**GLRX5 GLRX5 protein, Bos taurus [A6QLZ6]**

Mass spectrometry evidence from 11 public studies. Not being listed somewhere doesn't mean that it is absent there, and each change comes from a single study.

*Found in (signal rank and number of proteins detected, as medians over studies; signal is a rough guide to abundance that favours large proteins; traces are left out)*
  cumulus cells	#290 of 2100 (1 study)
  corpus luteum	#410 of 1700 (1 study)
  testis	#780 of 4400 (1 study)
  sperm	#770 of 1700 (3 studies, 660 to 1100)
  granulosa cells	#1500 of 4100 (1 study)
  kidney	#1700 of 5200 (1 study)
  submandibular gland	#1900 of 3100 (1 study)
  rumen epithelium	#2000 of 3000 (1 study)

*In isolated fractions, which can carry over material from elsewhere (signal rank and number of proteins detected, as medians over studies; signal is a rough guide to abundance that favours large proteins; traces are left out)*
  heart, mitochondria	#180 of 3500 (1 study)